## Chlorocebus sabaeus TAGLN Transgelin

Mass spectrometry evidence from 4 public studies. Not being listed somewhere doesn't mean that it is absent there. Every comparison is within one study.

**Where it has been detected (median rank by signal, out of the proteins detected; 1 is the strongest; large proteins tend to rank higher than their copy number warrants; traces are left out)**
Vero E6 cells (Chlorocebus sabaeus with Severe acute respiratory syndrome coronavirus 2)	no. 780 of 4300 (3 studies, 380 to 1600)
COS-7 cells	no. 1300 of 7900 (1 study)
Vero E6 cells	no. 1200 of 5100 (2 studies, 260 to 2200)